## TG 22:6_40:3

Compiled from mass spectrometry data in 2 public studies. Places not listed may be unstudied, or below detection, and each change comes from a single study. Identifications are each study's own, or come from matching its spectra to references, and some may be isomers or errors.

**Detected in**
- liver (Mus musculus); 1 study
- liver tumor (Mus musculus); 1 study

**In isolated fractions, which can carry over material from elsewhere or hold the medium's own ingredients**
- SH-SY5Y cells, endolysosomes (Homo sapiens); 1 study

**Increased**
- liver of adult male C57BL/6N mice | high fat diet vs control diet, both PBS injected | 8.4-fold (n=4)